**RSC1A1, Regulator of solute carriers 1, Chlorocebus sabaeus**

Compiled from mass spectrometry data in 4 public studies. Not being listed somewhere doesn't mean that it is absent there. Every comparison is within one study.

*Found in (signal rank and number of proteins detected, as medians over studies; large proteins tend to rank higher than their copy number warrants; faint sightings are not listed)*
  COS-7 cells | #2300 of 7900 (1 study)
  Vero E6 cells (Chlorocebus sabaeus with Severe acute respiratory syndrome coronavirus 2) | #2100 of 4400 (3 studies, 730 to 2500)
  Vero E6 cells | #2800 of 6100 (1 study)